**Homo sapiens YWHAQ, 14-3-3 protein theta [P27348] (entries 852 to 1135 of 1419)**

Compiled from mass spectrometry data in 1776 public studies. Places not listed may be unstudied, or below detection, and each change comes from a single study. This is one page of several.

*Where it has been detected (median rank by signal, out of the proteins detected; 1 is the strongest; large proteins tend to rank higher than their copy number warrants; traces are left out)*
- iPSC-derived macrophages; #1000 of 4500 (4 studies, 530 to 1200)
- terminal ileum; #590 of 1500 (1 study)
- OSU-CLL cells; #440 of 840 (1 study)
- COR-L24 cells; #1400 of 8500 (1 study)
- HCC38 cells; #470 of 960 (1 study)
- thoracic aorta; #1300 of 6800 (1 study)
- synovial membrane; #1300 of 7000 (1 study)
- meninges; #810 of 2800 (2 studies, 460 to 1200)
- ACH-3P cells; #790 of 2600 (1 study)
- ileal surface epithelium; #500 of 1100 (1 study)
- epidermal keratinocytes; #860 of 2900 (3 studies, 78 to 1800)
- hepatocytes; #950 of 3500 (7 studies, 460 to 1500)
- BxPC-3 cells; #920 of 3300 (3 studies, 340 to 930)
- alveoli; #600 of 1400 (1 study)
- leukocytes; #480 of 880 (1 study)
- soleus muscle; #1100 of 4700 (2 studies)
- nasal mucosa; #800 of 2400 (2 studies, 360 to 1200)
- TT cells; #1500 of 8100 (1 study)
- cortical plate; #830 of 2600 (1 study)
- thrombus; #690 of 1800 (2 studies, 460 to 920)
- amniotic fluid cells; #710 of 1800 (3 studies, 150 to 860)
- melanoma tumor; #900 of 2700 (1 study)
- decidua; #760 of 1900 (1 study)
- bile; #780 of 2000 (2 studies, 600 to 960)
- breast lobules; #520 of 900 (1 study)
- drain fluid; #680 of 1500 (1 study)
- prostate tumor orthograft (Homo sapiens with Mus musculus); #970 of 3000 (1 study)
- urothelial tumor cells; #1100 of 3700 (1 study)
- pelvis; #1300 of 5400 (1 study)
- primary hepatocytes; #1300 of 4900 (3 studies, 420 to 1700)
- vertebral bone marrow; #500 of 760 (1 study)
- MCF7-TR cells; #650 of 1300 (1 study)
- AML blasts; #1400 of 5800 (2 studies, 490 to 2300)
- metastatic pancreatic ductal adenocarcinoma tumor; #1500 of 7000 (1 study)
- RMG-1 cells; #930 of 2500 (1 study)
- NP/inner annulus fibrosus; #590 of 990 (1 study)
- bronchoalveolar lavage fluid; #800 of 1800 (5 studies, 330 to 1000)
- OMM2.3 cells; #1100 of 3300 (1 study)
- nasal epithelium ALI culture; #1200 of 4300 (1 study)
- N/TERT-1 keratinocytes; #1600 of 6900 (1 study)
- 3D bone model; #1100 of 3300 (1 study)
- urine; #880 of 2100 (6 studies, 380 to 1700)
- KM12L4a cells; #1500 of 5600 (1 study)
- nasal epithelium ALI culture (Homo sapiens with Severe acute respiratory syndrome coronavirus 2); #1300 of 4300 (1 study)
- liver spheroids; #1200 of 3700 (2 studies, 1000 to 1400)
- HFF cells infected with parasites (Toxoplasma gondii with Homo sapiens); #1300 of 4000 (1 study)
- small intestine epithelium; #590 of 890 (1 study)
- gingival crevicular fluid; #610 of 880 (1 study)
- giant cell tumor of bone cells; #1700 of 7000 (1 study)
- skeletal muscle; #1100 of 2800 (10 studies, middle half 980 to 1300)
- ventricular zone; #1000 of 2600 (1 study)
- SU.86.86 cells; #2000 of 7900 (1 study)
- cancer cell lines; #1900 of 6900 (2 studies, 970 to 2800)
- NCH82 cells; #1200 of 2600 (1 study)
- low-grade serous ovarian cancer cells; #1400 of 3400 (1 study)
- urothelial tumoroids; #1500 of 3800 (1 study)
- tubulointerstitium; #860 of 1300 (1 study)
- iPSC-derived cardioids; #1600 of 4600 (1 study)
- skull; #1600 of 4200 (2 studies, 1200 to 1900)
- diffuse intrinsic pontine glioma cells; #1300 of 2600 (1 study)
- gastric tumor stroma; #1100 of 1500 (1 study)
- chorionic villi; #1000 of 1500 (1 study)
- KYSE-270 cells; #2400 of 8300 (1 study)
- gastric tumor tissue immune cells; #1100 of 1600 (1 study)
- skeletal muscle fibers; #1200 of 1900 (4 studies, 1000 to 1400)
- TIG-3 cells; #2400 of 6700 (1 study)
- intermediate monocytes; #1900 of 4100 (1 study)
- dental plaque (microbial community with Homo sapiens); #1600 of 2500 (1 study)
- fibroblasts (Homo sapiens with Human betaherpesvirus 5); #3200 of 6900 (1 study)
- D283 Med cells; #4800 of 9600 (1 study)

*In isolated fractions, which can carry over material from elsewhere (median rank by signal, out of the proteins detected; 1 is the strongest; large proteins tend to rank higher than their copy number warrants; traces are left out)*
- iPSC-derived motor neurons, synaptosomes; #15 of 3300 (1 study)
- NB-EBC1 cells, plasma membrane; #33 of 5000 (1 study)
- NBL-S cells, plasma membrane; #52 of 4800 (1 study)
- endothelial cell-pericyte junctions, cell-cell junctions; #21 of 630 (1 study)
- MDA-MB-231 cells, cytosol; #61 of 4200 (1 study)
- neuroblastoma tumoroids, culture medium; #37 of 1200 (1 study)
- BEAS-2B cells, cytoplasm; #75 of 3800 (1 study)
- foreskin fibroblasts, cytoplasm; #95 of 5900 (1 study)
- SK-OV-3 cells, extracellular vesicles; #44 of 1200 (1 study)
- cerebral organoids, extracellular vesicles; #46 of 1300 (1 study)
- MDA-MB-231 cells, membranes; #88 of 4300 (1 study)
- Expi293F cells, extracellular vesicles; #76 of 2900 (1 study)
- DOK cells, migrasomes; #68 of 2300 (1 study)
- naive pluripotent stem cells, chromatin; #110 of 5600 (1 study)
- MIA PaCa-2 cells, culture medium; #75 of 2600 (2 studies, 46 to 100)
- nasal epithelial cells, mucus; #93 of 4000 (1 study)
- HCA2 fibroblasts, cytosol; #26 of 300 (1 study)
- MIA PaCa-2 cells, soluble fraction; #67 of 2000 (1 study)
- pancreatic ductal adenocarcinoma cells, secretome; #85 of 3100 (1 study)
- Man-13 embryonic stem cells, culture medium; #76 of 2300 (1 study)
- seminal plasma, extracellular vesicles; #75 of 2200 (1 study)
- U937 cells, culture medium; #73 of 2100 (1 study)
- neuroblastoma xenograft, plasma membrane; #110 of 4300 (1 study)
- LAPC-4 cells, extracellular vesicles; #120 of 5600 (1 study)
- bronchial epithelial cells, mucus; #100 of 4000 (1 study)
- engineered vascular tissue, soluble extract; #150 of 8100 (1 study)
- HEK293F cells, cytoplasm; #130 of 5700 (1 study)
- HT-29 cells, extracellular vesicles; #82 of 2300 (1 study)
- apoptotic bodies, extracellular vesicles; #82 of 2200 (1 study)
- amniotic epithelial cells, culture medium; #52 of 890 (1 study)
- NLF cells, plasma membrane; #120 of 4300 (1 study)
- SK-N-BE(2)-C cells, plasma membrane; #130 of 4900 (1 study)
- PANC-1 cells, culture medium; #87 of 2200 (2 studies, 73 to 100)
- ARPE-19 cells, extracellular vesicles; #78 of 1700 (1 study)
- pancreatic stellate cells, culture medium; #88 of 2100 (1 study)
- kidney organoids, cellular fraction; #120 of 4100 (1 study)
- NGP cells, plasma membrane; #150 of 5500 (1 study)
- SiHa cells, cytoplasm; #92 of 2200 (1 study)
- parietal cortex, extracellular matrix; #49 of 590 (1 study)
- H69AR cells, membranes; #58 of 830 (1 study)
- MHCC97L cells, culture medium; #67 of 1100 (1 study)
- fetal cortex cerebroids, cellular CHAPS-soluble fraction; #110 of 2700 (1 study)
- cerebral cortex, synaptosomes; #61 of 840 (1 study)
- DiFi cells, supermeres; #70 of 1100 (2 studies, 47 to 93)
- THP-1 cells, culture medium; #96 of 2000 (1 study)
- MDA-MB-231 cells, extracellular vesicles; #91 of 1800 (7 studies, 60 to 310)
- adipose-derived mesenchymal stromal cells, culture medium; #130 of 3700 (2 studies, 120 to 150)
- HepG2 cells, culture medium; #74 of 1100 (1 study)
- HEK293 cells, culture medium; #110 of 2500 (1 study)
- fetal cortex cerebroids, insoluble extracellular matrix fraction; #110 of 2500 (1 study)
- iPSC-derived astrocytes, extracellular vesicles; #130 of 3600 (1 study)
- U2OS cells, mitochondria-enriched membranes; #140 of 3900 (1 study)
- BJ fibroblasts, protein aggregates; #90 of 1500 (1 study)
- brain microvascular endothelial cells, culture medium; #97 of 1700 (1 study)
- lung, soluble fraction; #110 of 2300 (1 study)
- HT-29 cells, culture medium; #110 of 2200 (1 study)
- IMR-5 cells, plasma membrane; #170 of 4500 (1 study)
- RPE-1 cells, culture medium; #28 of 130 (1 study)
- SH-SY5Y cells, plasma membrane; #170 of 4600 (1 study)
- HPDE cells, culture medium; #110 of 2000 (1 study)
- prostate cancer cells, culture medium; #160 of 3600 (2 studies, 43 to 270)
- fibroblasts, cytosol; #210 of 6100 (1 study)
- retina, extracellular vesicles; #96 of 1300 (1 study)
- MDA-MB-468 cells, culture medium; #130 of 2400 (1 study)
- iPSC-derived astrocytes, extracellular vesicles (Homo sapiens with JC polyomavirus); #160 of 3600 (1 study)
- MCF10A cells, extracellular vesicles; #89 of 1000 (3 studies, 81 to 140)
- THP-1 macrophages, culture medium; #87 of 970 (3 studies, 23 to 180)
- N/TERT keratinocytes, culture medium; #77 of 740 (1 study)
- virions (Human betaherpesvirus 5 with Homo sapiens); #140 of 2300 (2 studies, 77 to 190)
- COLO 205 cells, culture medium; #130 of 2200 (1 study)
- HCT116 cells, extracellular vesicles; #100 of 1200 (2 studies, 49 to 150)
- umbilical vein endothelial cells, culture medium; #32 of 120 (1 study)
- tumoroids, culture medium; #80 of 760 (1 study)
- amniotic mesenchymal stem cells, culture medium; #92 of 970 (1 study)
- Kelly cells, plasma membrane; #170 of 3400 (1 study)
- MDS-L cells, nucleus; #150 of 2400 (1 study)
- HUVEC, culture medium; #170 of 3100 (1 study)
- HEK293 cells, cytosol; #140 of 2200 (2 studies, 43 to 240)
- fibroblasts, cytosol (Homo sapiens with Murine respirovirus); #240 of 5900 (1 study)
- fibroblasts, mitochondria-enriched membranes; #170 of 3100 (1 study)
- 16HBE14o- cells, microvesicles; #190 of 3800 (1 study)
- iPSC-derived cortical neurons, insoluble fraction; #180 of 3200 (1 study)
- JEG-3 cells, extracellular vesicles (Homo sapiens with Zika virus); #130 of 1600 (1 study)
- BEAS-2B cells, nucleus; #190 of 3600 (1 study)
- HEK293 cells, soluble fraction; #210 of 4300 (1 study)
- MDA-MB-231 cells, nucleus; #220 of 4600 (1 study)
- T cells, extracellular vesicles; #77 of 560 (1 study)
- SHEP21N cells, membranes; #190 of 3200 (1 study)
- SW480 cells, extracellular vesicles; #130 of 1600 (2 studies, 130 to 140)
- NCI-H2081 cells, culture medium; #120 of 1400 (1 study)
- LoVo cells, culture medium; #150 of 2100 (1 study)
- iPSC-derived cardiomyocytes, culture medium; #130 of 1500 (1 study)
- HNSCC cell lines, culture medium; #190 of 3000 (1 study)
- trophectoderm stem cells, extracellular vesicles; #160 of 2300 (1 study)
- Caco-2 cells, culture medium; #160 of 2100 (2 studies, 140 to 180)
- SW480 cells, culture medium; #210 of 3700 (2 studies, 79 to 340)
- induced pluripotent stem cells, culture medium; #140 of 1600 (1 study)
- HCT116 cells, culture medium; #180 of 2400 (2 studies, 150 to 200)
- 16HBE14o- cells, microvesicles (Homo sapiens with Mycobacteroides abscessus); #240 of 4500 (1 study)
- Kelly cells, culture medium; #94 of 690 (1 study)
- SH-SY5Y cells, mitochondria; #200 of 3000 (1 study)
- retina, lysis buffer extract; #240 of 4400 (1 study)
- AMO-1 cells, cell surface; #190 of 2600 (3 studies, 91 to 300)
- HEK293T cells, lysosomes; #190 of 2700 (1 study)
- iPSC-derived astrocytes, culture medium; #210 of 3100 (1 study)
- BLaER1 cells, chromatin; #260 of 4800 (1 study)
- breast, extracellular matrix; #88 of 540 (1 study)
- HS-5 cells, culture medium; #170 of 1900 (1 study)
- MHCC97L cells, extracellular vesicles; #150 of 1500 (1 study)
- white matter, extracellular vesicles; #230 of 3500 (1 study)
- brain white matter, myelin; #270 of 4600 (1 study)
- MIHA cells, extracellular vesicles; #170 of 1800 (1 study)
- HEK293T cells, culture medium; #160 of 1600 (1 study)
- SUIT-2 cells, culture medium; #180 of 1900 (1 study)
- NB-19 cells, culture medium; #110 of 750 (1 study)
- keratinocytes, integrin adhesion complexes; #160 of 1500 (1 study)
- HEK293F cells, cytosol; #220 of 2900 (1 study)
- H1299 cells, extracellular vesicles; #110 of 640 (1 study)
- MIA PaCa-2 cells, cell surface; #150 of 1300 (1 study)
- cardiac progenitor cells, extracellular vesicles; #130 of 960 (2 studies, 42 to 220)
- glioblastoma cells, mitochondria-associated membranes; #370 of 7500 (1 study)
- myotubes, culture medium; #220 of 2500 (1 study)
- prefrontal cortex, extracellular matrix; #81 of 350 (1 study)
- PANC-1 cells, extracellular vesicles; #220 of 2500 (1 study)
- glioblastoma cells, culture medium; #210 of 2300 (2 studies, 140 to 280)
- urine, extracellular vesicles; #180 of 1700 (3 studies, 67 to 550)
- breast cancer cell lines, culture medium; #170 of 1500 (1 study)
- K562 cells, NP-40-soluble fraction; #330 of 5400 (1 study)
- A549 cells, early endosomes (Homo sapiens with Influenza A virus); #390 of 7400 (1 study)
- Jurkat cells, extracellular vesicles; #250 of 3100 (2 studies, 210 to 290)
- A549 cells, culture medium; #240 of 2900 (2 studies, 190 to 300)
- C-33 A cells, cytoplasm; #220 of 2300 (1 study)
- LoVo cells, extracellular vesicles; #200 of 2000 (1 study)
- frontal cortex, sarkosyl-insoluble fraction; #170 of 1400 (2 studies, 150 to 200)
- aorta, anion exchange early peak; #160 of 1200 (1 study)
- engineered vascular tissue, ECM-enriched extract (guanidine); #420 of 7800 (1 study)
- JEG-3 cells, extracellular vesicles; #190 of 1600 (1 study)
- MDA-MB-231 cells, culture medium; #240 of 2700 (3 studies, 190 to 290)
- MCF-7 cells, extracellular vesicles; #220 of 2100 (3 studies, 210 to 430)
- T128 cells, cell surface; #250 of 2800 (1 study)
- A549 cells, late endosomes (Homo sapiens with Influenza A virus); #400 of 7200 (1 study)
- prefrontal cortex, large extracellular vesicles; #160 of 1100 (1 study)
- pancreatic cancer cell lines, nucleus; #260 of 2800 (1 study)
- RL95-2 cells, extracellular vesicles; #190 of 1400 (1 study)
- hippocampus, lysis buffer extract; #320 of 4300 (1 study)
- brain tumor, extracellular matrix; #91 of 340 (1 study)
- MRC-5 cells, membranes; #150 of 870 (1 study)
- iPSC-derived cardiac fibroblast matrix, decellularized extracellular matrix; #380 of 5700 (1 study)
- retina, RIPA buffer extract; #340 of 4600 (1 study)
- monocyte-derived macrophages, culture medium; #150 of 930 (1 study)
- MEG-01 cells, secretome; #240 of 2300 (1 study)
- LS1034 cells, culture medium; #380 of 5700 (1 study)
- PC-3 cells, extracellular vesicles; #160 of 1000 (3 studies, 120 to 230)
- frontal cortex, high-speed pellet; #170 of 1100 (1 study)
- subventricular zone, extracellular matrix; #130 of 700 (1 study)
- CD4+ T cells, extracellular vesicles; #160 of 1000 (1 study)
- pancreatic cancer cell lines, culture medium; #280 of 2900 (2 studies, 140 to 410)
- H522 cells, culture medium; #180 of 1300 (1 study)
- Ewing sarcoma xenograft tumors, plasma membrane (Homo sapiens with Mus musculus); #220 of 1800 (1 study)
- Caco-2 cells, extracellular vesicles; #210 of 1700 (1 study)
- ascites, extracellular vesicles; #210 of 1600 (2 studies, 160 to 260)
- A431 cells, culture medium; #180 of 1100 (1 study)
- HEK293T cells, microsomes; #420 of 6400 (1 study)
- MM.1S cells, cell surface; #280 of 2900 (1 study)
- AsPC-1 cells, culture medium; #190 of 1300 (1 study)
- hTERT-RPE1 cells, culture medium; #120 of 540 (1 study)
- MDA-MB-231 cells, exosomes; #120 of 530 (1 study)
- dental pulp stem cells, culture medium; #260 of 2300 (1 study)
- frontal cortex, extracellular matrix; #160 of 900 (1 study)
- AC16 cells, extracellular vesicles; #240 of 2000 (1 study)
- hippocampus, extracellular matrix; #120 of 500 (1 study)
- HIPEC cells, extracellular vesicles; #260 of 2200 (1 study)
- breast fibroblasts, extracellular vesicles; #240 of 1900 (1 study)
- keratinocytes, culture medium; #220 of 1600 (1 study)
- HBEC34-KT cells, culture medium; #210 of 1400 (1 study)
- H1299 cells, nuclear inclusions; #330 of 3300 (1 study)
- substantia nigra pars compacta, neuromelanin granules; #200 of 1200 (1 study)
- pancreatic cancer cells, culture medium; #210 of 1300 (1 study)
- neutrophils, cytosol; #230 of 1500 (1 study)
- LNCaP cells, extracellular vesicles; #360 of 3800 (1 study)
- pancreatic cancer cell lines, cell surface; #350 of 3600 (1 study)
- LN-308 cells, culture medium; #190 of 1100 (1 study)
- MHCCLM3 cells, extracellular vesicles; #230 of 1500 (1 study)
- PANC-1 cells, cell surface; #230 of 1400 (1 study)
- platelets, secretome; #260 of 1900 (1 study)
- SK-MEL-147 cells, extracellular vesicles; #130 of 500 (1 study)
- SK-N-AS cells, plasma membrane; #400 of 4400 (1 study)
- kidney organoids, extracellular matrix; #360 of 3500 (1 study)
- vascular smooth muscle cells, extracellular vesicles; #380 of 3900 (1 study)
- SW1573 cells, culture medium; #190 of 970 (1 study)
- umbilical vein endothelial cells, mitochondria (Homo sapiens with Acinetobacter baumannii); #310 of 2600 (1 study)
- aorta, anion exchange late peak; #210 of 1200 (1 study)
- 3D bone model, culture medium; #300 of 2300 (1 study)
- amniotic fluid, extracellular vesicles; #370 of 3400 (3 studies, 240 to 550)
- glioma cells, extracellular vesicles; #200 of 980 (1 study)
- fetal cortex cerebroids, soluble ECM fraction; #340 of 2800 (1 study)
- lung cancer cell lines, culture medium; #410 of 4100 (1 study)
- COLO 205 cells, extracellular vesicles; #290 of 2100 (1 study)
- HD-MB03 cells, nucleus; #300 of 2200 (1 study)
- REH cells, cell surface; #310 of 2300 (1 study)
- MCF7 cells, nucleus; #200 of 980 (1 study)
- substantia nigra, neuromelanin granules; #270 of 1800 (1 study)
- brain, total lysate; #220 of 1100 (1 study)
- appendix, lysosome-enriched fraction; #300 of 2100 (1 study)
- fibroblasts, culture medium; #240 of 1300 (1 study)
- brain, sarkosyl-insoluble fraction; #330 of 2500 (1 study)
- HEK293 cells, nucleoplasm; #400 of 3700 (2 studies, 140 to 660)
- regulatory T cells, extracellular vesicles; #190 of 840 (1 study)
- HEK293F cells, nucleus; #480 of 5100 (1 study)
- C91/PL cells, virions (Homo sapiens with Human T-lymphotropic virus 1); #300 of 2100 (1 study)
- A3.01 cells, extracellular vesicles; #190 of 770 (1 study)
- colorectal cancer cell lines, culture medium; #430 of 4100 (1 study)
- adipocytes, culture medium; #270 of 1600 (1 study)
- activated naive B cells, cytoplasm; #160 of 560 (1 study)